# Os05g0587100 – Probable protein phosphatase 2C 52, Oryza sativa

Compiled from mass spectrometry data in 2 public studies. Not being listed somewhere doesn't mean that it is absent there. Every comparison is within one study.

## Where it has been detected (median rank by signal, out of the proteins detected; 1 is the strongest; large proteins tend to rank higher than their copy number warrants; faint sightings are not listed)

- seed: rank 3300 of 6000 (1 study)
- shoot: rank 2900 of 4300 (1 study)
- leaf: rank 4100 of 7800 (1 study)